## Schizosaccharomyces pombe SPBC1604.12 (Uncharacterized protein C1604.12)

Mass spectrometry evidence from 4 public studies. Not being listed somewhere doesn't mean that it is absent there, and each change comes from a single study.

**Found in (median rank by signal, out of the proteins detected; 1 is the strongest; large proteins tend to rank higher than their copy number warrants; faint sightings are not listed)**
cultured cells: rank 1900 of 3600 (1 study)

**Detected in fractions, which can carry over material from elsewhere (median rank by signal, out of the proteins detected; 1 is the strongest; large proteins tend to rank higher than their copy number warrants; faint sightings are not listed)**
cultured cells, culture medium: rank 640 of 2800 (1 study)

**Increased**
fission yeast p41-nmt1:slp1 cells grown in EMM | thiamine (4 h, slp1 repression) vs 0 h | 1.9× (n=4)
fission yeast p41-nmt1:slp1 cells grown in EMM | thiamine (5 h, slp1 repression) vs 0 h | 1.5× (n=4)
fission yeast p41-nmt1:slp1 cells grown in EMM | thiamine (6 h, slp1 repression) vs 0 h | 1.5× (n=4)
Schizosaccharomyces pombe whole-cell lysates | phosphate-free medium for 8 h vs before starvation | 1.3×
Schizosaccharomyces pombe whole-cell lysates | phosphate-free medium for 12 h vs before starvation | 1.3×

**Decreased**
culture medium of Schizosaccharomyces pombe cells grown in defined synthetic medium for 12 h | phosphate starvation for 12 h vs phosphate-replete medium | 1.5× (n=3)